**Homo sapiens PALMD (Palmdelphin) [Q9NP74]**

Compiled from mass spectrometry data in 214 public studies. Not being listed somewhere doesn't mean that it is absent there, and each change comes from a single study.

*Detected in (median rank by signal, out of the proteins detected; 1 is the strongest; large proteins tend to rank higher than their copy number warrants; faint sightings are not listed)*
• blood outgrowth endothelial cells: #960 of 8300 (1 study)
• synovial membrane: #880 of 7000 (1 study)
• interventricular septum: #790 of 5400 (1 study)
• left ventricle: #800 of 5000 (5 studies, 580 to 980)
• lung microvascular endothelial cells: #790 of 4600 (1 study)
• epidermis: #590 of 2400 (2 studies, 250 to 940)
• heart left ventricle: #680 of 3100 (5 studies, 460 to 1100)
• aortic endothelial cells: #970 of 6100 (2 studies, 650 to 1300)
• cardiac endothelial cells: #1200 of 8400 (1 study)
• D283 Med cells: #1300 of 9600 (1 study)
• right atrium: #1000 of 5200 (2 studies, 730 to 1300)
• dermal lymphatic endothelial cells: #990 of 4600 (1 study)
• endothelial colony forming cells: #1400 of 8300 (1 study)
• dermal microvascular endothelial cells: #1200 of 6500 (1 study)
• subcutaneous adipose tissue: #840 of 3100 (4 studies, 480 to 2100)
• brain microvascular endothelial cells: #1200 of 6500 (2 studies, 1200 to 1300)
• HUVEC: #1300 of 6300 (6 studies, 580 to 1800)
• myocardium: #900 of 2800 (1 study)
• kidney endothelial cells: #1600 of 8500 (1 study)
• outer foreskin: #420 of 600 (1 study)
• iPSC-derived endothelial cells: #1400 of 6700 (1 study)
• left atrium: #1300 of 5300 (1 study)
• coronary artery endothelial cells: #1100 of 3900 (4 studies, 720 to 1200)
• brain endothelial cells: #1700 of 8500 (1 study)
• heart: #1000 of 3100 (4 studies, 440 to 1200)
• lung endothelial cells: #1700 of 8500 (1 study)
• iPSC-derived retinal pigment epithelium: #1600 of 7600 (1 study)
• EA.hy926 cells: #1700 of 7900 (2 studies)
• liver endothelial cells: #1800 of 8400 (1 study)
• umbilical vein endothelial cells: #1500 of 5400 (5 studies, 640 to 2700)
• skin: #1300 of 3700 (5 studies, 240 to 1800)
• adipocytes: #1300 of 3700 (2 studies, 990 to 1600)
• synovial fibroblasts: #1000 of 2200 (1 study)
• cortical organoids: #1700 of 6100 (1 study)
• visceral adipose tissue: #1100 of 2300 (3 studies, 740 to 1400)
• valve interstitial cells: #2100 of 7600 (1 study)
• Huh7 cells: #2400 of 9000 (4 studies, 1700 to 4500)
• placental villi (Homo sapiens with Zika virus): #1500 of 3200 (1 study)
• cardiac fibroblasts: #1500 of 3200 (2 studies, 1300 to 1600)
• lymph node perfusate: #1000 of 1500 (1 study)
• right ventricle myocardium: #1300 of 2600 (1 study)
• soleus muscle: #1600 of 3600 (1 study)
• cartilage chondrocytes: #1500 of 3100 (1 study)
• left atrial appendage: #1200 of 2200 (1 study)
• skin organoid epidermis: #2200 of 7100 (1 study)
• liver spheroids: #2100 of 5900 (1 study)
• liver: #1900 of 4800 (12 studies, middle half 1600 to 2100)
• U-87 MG cells: #2400 of 7900 (2 studies, 2300 to 2500)
• DAOY cells: #2300 of 7000 (1 study)
• NB1 cells: #2500 of 8300 (2 studies, 1500 to 3500)
• placental villi: #1600 of 3200 (1 study)
• myotubes: #2000 of 4800 (1 study)
• KGN cells: #1900 of 4600 (2 studies, 1500 to 2300)
• metastatic pancreatic ductal adenocarcinoma tumor: #2400 of 7000 (1 study)
• endothelial cells: #1900 of 4300 (1 study)
• esophagus: #2000 of 4700 (2 studies, 1900 to 2100)
• skeletal muscle: #1700 of 3200 (5 studies, 1400 to 3500)
• breast: #2100 of 5000 (2 studies, 1800 to 2500)
• KYSE-270 cells: #2800 of 8300 (1 study)
• hepatocytes: #2000 of 4100 (7 studies, 1800 to 2400)
• melanoma: #2600 of 7300 (1 study)
• retinal pigment epithelium: #2600 of 7100 (1 study)
• coronary artery smooth muscle cells: #1900 of 3800 (1 study)
• nasal mucosa: #2000 of 4000 (1 study)
• left ventricle myocardium: #1600 of 2700 (2 studies, 1500 to 1700)
• internal thoracic artery endothelial cells: #1800 of 3000 (1 study)
• VL-17A cells: #2500 of 6100 (1 study)
• articular chondrocytes: #2800 of 7200 (1 study)
• small airway: #1700 of 2600 (1 study)
• organotypic epidermis: #2700 of 6700 (1 study)
• MDA-MB-468 cells: #3100 of 8800 (2 studies, 2600 to 3600)
• primary hepatocytes: #2400 of 5400 (2 studies, 2300 to 2500)
• hepatocyte spheroids: #1900 of 3400 (2 studies, 1400 to 2500)
• adrenal gland: #2800 of 6900 (2 studies, 1900 to 3700)
• pleura: #2500 of 5500 (1 study)
• aortic valve: #2100 of 3800 (1 study)
• right atrial appendage: #2100 of 3900 (1 study)
• muscle-tendon tissue: #1900 of 3000 (1 study)
• MO3.13 cells: #1900 of 3200 (1 study)
• tumor: #2800 of 6200 (1 study)
• mesenchymal stem cells: #2800 of 6300 (1 study)
• lung: #3300 of 8300 (2 studies, 3200 to 3300)
• honeycomb cyst airway: #2200 of 3500 (1 study)
• head and neck squamous cell carcinoma tumor: #3600 of 9200 (1 study)
• testis: #2900 of 5700 (1 study)
• liver sinusoidal endothelial cells: #3200 of 6800 (1 study)
• MEL202 R625G-DEG cells: #3500 of 7900 (1 study)
• epidermis of skin equivalent: #2400 of 3700 (1 study)
• bronchial epithelial cells: #2900 of 5500 (1 study)
• HepG2 cells: #3600 of 7800 (12 studies, middle half 2800 to 4700)
• KURAMOCHI cells: #3000 of 5100 (1 study)
• HT-1080 cells: #3900 of 8200 (1 study)
• luminal progenitor cells: #3400 of 5800 (1 study)
• Calu-3 cells (Homo sapiens with Severe acute respiratory syndrome coronavirus 2): #3900 of 7500 (2 studies, 2600 to 5300)
• bronchial epithelial cells (Homo sapiens with Severe acute respiratory syndrome-related coronavirus): #3400 of 5400 (1 study)
• ovarian tumor: #3700 of 6400 (1 study)
• thoracic aorta: #3900 of 6800 (1 study)
• dermal fibroblasts: #4100 of 7100 (2 studies, 3600 to 4500)
• mammary xenograft tumor (Homo sapiens with Mus musculus): #4300 of 8100 (1 study)
• kidney tubules: #3400 of 5000 (1 study)
• bronchial epithelial cells (Homo sapiens with Severe acute respiratory syndrome coronavirus 2): #3600 of 5400 (1 study)
• HaCaT cells: #4700 of 9000 (2 studies, 3800 to 5600)
• HEK293 cells: #5300 of 11000 (1 study)
• CA1 region of hippocampus: #3700 of 5300 (1 study)
• iPSC-derived astrocytes: #4300 of 6900 (2 studies, 4000 to 4600)
• iPSC-derived astrocytes (Homo sapiens with JC polyomavirus): #4600 of 7600 (1 study)
• placenta barrier model: #4600 of 7000 (1 study)
• midbrain organoids: #4400 of 6300 (1 study)
• lymphoma cell lines: #5300 of 9100 (1 study)
• cerebral organoids: #4600 of 6800 (3 studies, 2100 to 5000)
• K562 cells: #4800 of 7500 (2 studies, 4500 to 5200)
• prefrontal cortex: #5100 of 8500 (1 study)
• SK-N-BE(2) cells: #4900 of 7600 (1 study)
• A549 cells: #5200 of 8500 (2 studies, 4900 to 5500)
• pancreatic tumor: #5100 of 8200 (2 studies, 5000 to 5300)
• PC-3 cells: #4900 of 7500 (4 studies, 4200 to 5200)
• BT-20 cells: #5600 of 8100 (1 study)
• prostate cancer cells: #6700 of 9600 (1 study)

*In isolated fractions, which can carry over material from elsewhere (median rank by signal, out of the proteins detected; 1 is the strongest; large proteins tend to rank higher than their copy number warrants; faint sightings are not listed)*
• cerebral cortex, microvessels: #1300 of 6100 (1 study)

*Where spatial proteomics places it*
• cytosol: NCI-H2009 cells, SGBS adipocytes

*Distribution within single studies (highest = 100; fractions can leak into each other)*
• biliary tract cancer cell lines 100, central nervous system cancer cell lines 61, prostate cancer cell lines 54, soft tissue cancer cell lines 48, down to kidney cancer cell lines 9
• HCC70 cells 100, HCC1954 cells 47, SK-BR-3 cells 39, HCC1187 cells 33, down to MCF7 cells 18
• HCC1419 cells 100, MDA-MB-157 cells 48, HCC38 cells 33, T47D cells 24, down to MCF7 cells 20
• MDA-MB-468 cells 100, HCC1937 cells 78, MDA-MB-453 cells 57, SUM185PE cells 52, down to MDA-MB-231 cells 31
• KYSE-270 cells 100, TT cells 1
• white adipose tissue 100, adipocytes 92, stromal vascular fraction 45
• Huh7 cells 100, Hep3B cells 59, SNU-182 cells 33, HepG2 cells 33, down to PH5CH hepatocytes 1
• Huh7 cells 100, Hep3B cells 59, SNU-182 cells 33, HepG2 cells 32, down to PH5CH cells 1

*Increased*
• human A549 lung adenocarcinoma cells; bleomycin (60 ug/mL, 72 h) vs DMSO control: 1.5-fold (n=5)
• human Calu-3 cells; SARS-CoV-2 infection (24 h) vs mock: 1.6-fold (n=3)
• 10-week cortical organoids differentiated from human induced pluripotent stem cells vs human induced pluripotent stem cells (UCLiOO017-A-1 line); cortical organoids (IDMA medium) vs undifferentiated iPSCs: quantified only in IDMA organoid (n=3)
• human Daoy medulloblastoma cells; LIN28B siRNA vs non-targeting control siRNA: 2.1-fold (n=3)
• human neural stem cells differentiated in culture for 14 days vs human neural stem cells in culture; 14 days of differentiation (PBS) vs undifferentiated: 2.2-fold (n=3)
• adipocytes differentiated in culture from stromal vascular fraction cells of human subcutaneous adipose tissue; rosiglitazone vs solvent control: 5.3-fold (n=7)
• human HCC827 lung adenocarcinoma cells; gefitinib-resistant HCC827/GR vs parental HCC827: quantified only in GR resistant (n=3)
• human Hep3B hepatoma cells with endogenous PNPLA3 (HiBiT-tagged); PNPLA3-I148M vs wild-type PNPLA3: 1.5-fold (n=8)
• human Hep3B hepatoma cells with endogenous PNPLA3 (HiBiT-tagged); PNPLA3-I148M vs wild-type PNPLA3, both treated with oleic acid for 16 h: 1.3-fold (n=8)
• H9 human embryonic stem cells differentiating into induced neurons by NGN2 induction; day 1 vs day 0 of neuronal differentiation: 1.4-fold (n=2)
• H9 human embryonic stem cells differentiating into induced neurons by NGN2 induction; day 2 vs day 0 of neuronal differentiation: 6-fold (n=2)
• H9 human embryonic stem cells differentiating into induced neurons by NGN2 induction; day 4 vs day 0 of neuronal differentiation: 24-fold (n=2)
• H9 human embryonic stem cells differentiating into induced neurons by NGN2 induction; day 6 vs day 0 of neuronal differentiation: 74-fold (n=2); this study has 3 more such comparisons
• human iPSC-derived endothelial cells vs human induced pluripotent stem cells; iPSC-derived endothelial cells (day 21) vs undifferentiated iPSCs: quantified only in iEC (n=3)
• immortalized human KM155C25 skeletal muscle satellite cells; differentiation day 1 (24 h) vs proliferating myoblasts (day -1): 1.3-fold (n=3)
• immortalized human KM155C25 skeletal muscle satellite cells; differentiation day 2 (48 h) vs proliferating myoblasts (day -1): 1.4-fold (n=3)
• immortalized human KM155C25 skeletal muscle satellite cells; differentiation day 3 (72 h) vs proliferating myoblasts (day -1): 1.7-fold (n=3)
• immortalized human KM155C25 skeletal muscle satellite cells; differentiation day 4 (96 h) vs proliferating myoblasts (day -1): 1.8-fold (n=3)
• human MO3.13 oligodendroglial cell line; PMA (96 h) vs untreated: 1.7-fold (n=3)
• human PC3 prostate cancer cells vs human RWPE-1 benign prostate epithelial cells; PC3 prostate cancer cells vs benign RWPE-1 cells, both in MEM: 1.8-fold (n=3)
• human ReNcell neural stem cells differentiated into neurons; day 3 vs day 0 of neuronal induction, 2D culture: 1.8-fold (n=2)
• human ReNcell neural stem cells differentiated into neurons; day 8 vs day 0 of neuronal induction, 2D culture: 1.9-fold (n=2)
• human ReNcell neural stem cells differentiated into neurons; day 18 vs day 0 of neuronal induction, 2D culture: 2.2-fold (n=2)
• human ReNcell neural stem cells differentiated into neurons; day 3 vs day 0 of neuronal induction, 3D culture: 2.5-fold (n=2)
• human ReNcell neural stem cells differentiated into neurons; day 8 vs day 0 of neuronal induction, 3D culture: 2.2-fold (n=2)
• human RPE1 cells arrested in G1 with palbociclib; palbociclib 6 days vs 2 days: 2.2-fold (n=3)
• human RPE1 cells arrested in G1 with palbociclib; palbociclib alone (enlarged) vs palbociclib plus Torin1 for 6 days: 2.9-fold (n=3)
• human RPE1 cells arrested in G1 with palbociclib; enlarged cells vs contact-inhibited cells, both in palbociclib for 6 days: 2-fold (n=3)
• in vitro differentiated human SGBS adipocytes; rosiglitazone vs DMSO (4 days): 2.8-fold (n=4)
• in vitro differentiated human SGBS adipocytes; 10 µM TBBPS vs DMSO (4 days): 2.7-fold (n=4)
• in vitro differentiated human SGBS adipocytes; 10 µM TCBPS vs DMSO (4 days): 2.3-fold (n=4)
• in vitro differentiated human SGBS adipocytes; rosiglitazone vs DMSO (8 days): 2.7-fold (n=3); this study has 3 more such comparisons
• human SH-SY5Y neuroblastoma cells; differentiation for 10 days vs undifferentiated, wild type: 7.7-fold (n=3)
• human U251 glioblastoma cells under continuous temozolomide treatment; temozolomide for 3 days vs untreated: 1.5-fold (n=5)
• human UM-Chor1 chordoma cells expressing Cas9; TBXT-inhibiting DARPin D4 vs control DARPin E3_5, both with non-targeting sgRNA: quantified only in TBXT inhibition (n=3)
• human UM-Chor1 chordoma cells expressing Cas9; TBXT-inhibiting DARPin D4 vs control DARPin E3_5, both with IGFBP3 knockout: quantified only in IGFBP3 KO + TBXT inhib. (n=3)
• human VCaP prostate cancer cells after 2 days in hormone-deprived medium; 1 nM R1881 for 28 h vs DMSO: 1.7-fold (n=3)
• human WI-38 fibroblast cells; aging vs control: 3.3-fold

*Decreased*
• brain organoids derived from human induced pluripotent stem cells; prototypic OROV BeAn infection vs mock: 1.8-fold (n=3)
• surgically resected breast tissue from patients with triple-negative breast cancer; triple-negative breast tumor vs matched adjacent non-tumor tissue: 2.4-fold (n=9)
• primary normal human bronchial epithelial cells (NHBE) grown in culture; SARS-CoV-2 infection vs mock, both vehicle-treated: 1.8-fold (n=6)
• human Calu-3 lung adenocarcinoma cells; alpha variant SARS-CoV-2 (7 days) vs not infected: 1.4-fold (n=3)
• pan-cytokeratin-positive keratinocytes laser-microdissected from FFPE skin biopsies of people; DRESS vs healthy skin: 1.5-fold (n=5)
• pan-cytokeratin-positive keratinocytes laser-microdissected from FFPE skin biopsies of people; toxic epidermal necrolysis vs healthy skin: 2-fold (n=5)
• microdissected parenchymal regions of pancreas from pancreatic ductal adenocarcinoma patients; neoplastic parenchyma vs histologically healthy acinar parenchyma: 3.8-fold (n=9)
• laser-microdissected epithelial cells from human fallopian tube lesions and high-grade serous carcinoma; STIL vs FOXJ1-negative epithelium: 1.7-fold (n=8)
• 3D spheroids of primary human hepatocytes; serum-free substitute vs fetal bovine serum at seeding, 1 week culture: 1.9-fold (n=4)
• 3D spheroids of primary human hepatocytes; serum-free substitute vs fetal bovine serum at seeding, 2 weeks culture: 2.3-fold (n=4)
• 3D spheroids of primary human hepatocytes; serum-free substitute vs fetal bovine serum at seeding, 3 weeks culture: 2-fold (n=4)
• human Huh7 hepatoma cells; MERS-CoV infection (24 h) vs mock: 1.4-fold (n=3)
• human induced pluripotent stem cells 201B7 vs human dermal fibroblasts HDF1388 in culture; iPSC 201B7 vs parental dermal fibroblasts: quantified only in Fibroblasts (n=3)
• laser-microdissected inner epidermis (excluding stratum corneum) of human skin biopsies; lesional psoriasis skin vs healthy control skin: 1.5-fold (n=8)
• lung tissue of non-small cell lung cancer patients; lung tumor vs normal tumor-adjacent tissue: 2.1-fold (n=25)
• primary human myotubes differentiated in culture from skeletal muscle myoblasts in serum-free medium; IGF1 supplementation vs none, day 3 of differentiation: 1.6-fold (n=4)
• human induced pluripotent stem cell-derived retinal pigment epithelium monolayers; 48 h after enzymatic dissociation vs undissociated monolayer: 1.5-fold (n=3)
• full-thickness skin biopsies from leg wounds of healthy older adults; 2 days after wounding vs 1 day after wounding: 1.4-fold (n=14)
• full-thickness skin biopsies from leg wounds of healthy older adults; 7 days after wounding vs 1 day after wounding: 1.8-fold (n=14)
• human VL-17A cells (HepG2 derivative overexpressing alcohol dehydrogenase and CYP2E1); 100 mM ethanol for 48 h vs untreated: 1.5-fold (n=5)

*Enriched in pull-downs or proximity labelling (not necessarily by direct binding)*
• immunoprecipitates from cultured human endothelial cells; PALMD immunoprecipitation vs control immunoprecipitation: quantified only in PALMD IP (n=4)

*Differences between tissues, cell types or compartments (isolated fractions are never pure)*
• Homo sapiens; primary adipocytes vs stromal vascular fraction: 2-fold higher (n=7)
• Homo sapiens; blood outgrowth endothelial cells vs umbilical vein endothelial cells, both untreated: 1.7-fold higher (n=3)
• archival FFPE triple-negative breast cancer tissue, laser-microdissected cellular neighborhoods; immune-enriched vs tumor-enriched cellular neighborhood: 2.8-fold lower (n=4)
• cortical brain tissue of healthy adult humans; isolated cerebral vessels vs bulk cortical tissue: 7.7-fold higher (n=4)
• laser-microdissected epithelial cells from human fallopian tube lesions and high-grade serous carcinoma; FOXJ1-positive vs FOXJ1-negative epithelium: 2.1-fold higher (n=25)
• Homo sapiens; immortalized HCMEC/D3 cells vs primary HBMVEC: 6.7-fold lower (n=3)
• Homo sapiens; hepatic stellate cells vs hepatocytes: quantified only in Hepatocytes (n=3)
• Homo sapiens; HepG2 cells vs PH5CH hepatocytes: 58-fold higher (n=3)
• Homo sapiens; HUVECs vs iPSCs: quantified only in HUVEC (n=3)
• Homo sapiens; KURAMOCHI vs OVSAHO cells: quantified only in KURAMOCHI (n=6)
• Homo sapiens; whole adipose tissue vs stromal vascular fraction: 2.3-fold higher (n=7)

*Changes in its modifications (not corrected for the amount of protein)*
• S321 phosphorylation (Q9NP74): human cardiac myocytes (HCM) in culture; 10% serum (10 min) vs untreated: 2.2-fold lower (n=4)
• S321 phosphorylation (Q9NP74): human RPE1 epithelial cells; DYRK1B-SFB overexpression (doxycycline, 36 h) vs DYRK1B control line: 1.7-fold higher (n=2)
• S364 phosphorylation (Q9NP74): human NCI-H358 lung cancer cells; MRTX1257 (24 h) vs DMSO: 1.5-fold higher (n=4)
• S364 phosphorylation (Q9NP74): human RPE1 epithelial cells; DYRK1B-SFB overexpression (doxycycline, 36 h) vs DYRK1B control line: 3.4-fold higher (n=2)
• S384 phosphorylation (Q9NP74): differentiated human SGBS adipocytes at day 12; 2 µM rosiglitazone vs solvent control: quantified only in rosiglitazone (n=4)
• S385 phosphorylation (Q9NP74): human RPE-1 retinal pigment epithelial cells; DYRK1A(WT)-SFB overexpression vs parental: 5.8-fold higher (n=4)
• S385 phosphorylation (Q9NP74): human RPE-1 retinal pigment epithelial cells; kinase-dead DYRK1A(K188R)-SFB vs wild-type DYRK1A-SFB overexpression: 5.5-fold lower (n=4)
• S503 phosphorylation (Q9NP74): left ventricle myocardium of adult humans; advanced heart failure vs non-failing control: 2.7-fold lower (n=8)
• S515 phosphorylation (Q9NP74): differentiated human SGBS adipocytes at day 12; 2 µM rosiglitazone vs solvent control: quantified only in rosiglitazone (n=4)
• T271 phosphorylation (Q9NP74): human HaCaT cells; 10% serum (10 min) vs untreated: 320-fold lower (n=4)
• T278 phosphorylation (Q9NP74): human RPE1 epithelial cells; DYRK1B-SFB overexpression (doxycycline, 36 h) vs DYRK1B control line: 1.5-fold higher (n=2)
• T531 phosphorylation (Q9NP74): human HaCaT cells; 10% serum (10 min) vs untreated: 9.3-fold lower (n=4)
• Y267 phosphorylation (Q9NP74): human ML-1 cells; 10% serum (10 min) vs untreated: 6.2-fold lower (n=4)